Title: Epimerase family protein SDR39U1 (SDR39U1) in Bos taurus

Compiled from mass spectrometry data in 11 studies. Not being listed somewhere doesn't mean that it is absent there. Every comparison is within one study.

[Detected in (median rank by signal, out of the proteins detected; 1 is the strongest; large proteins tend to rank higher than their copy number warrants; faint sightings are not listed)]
- cerebral cortex | #630 of 1200 (1 study)
- sperm | #820 of 1700 (3 studies, 520 to 870)
- kidney | #1600 of 5200 (1 study)
- anterior pituitary | #1700 of 3800 (1 study)
- submandibular gland | #1600 of 3100 (1 study)
- arcuate nucleus | #2200 of 4300 (1 study)
- myoblasts | #3000 of 4800 (1 study)

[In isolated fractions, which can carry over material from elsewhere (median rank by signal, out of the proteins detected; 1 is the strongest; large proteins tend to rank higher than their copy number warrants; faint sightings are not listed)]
- heart, mitochondria | #190 of 3500 (1 study)
- rod outer segments, membranes | #570 of 2900 (1 study)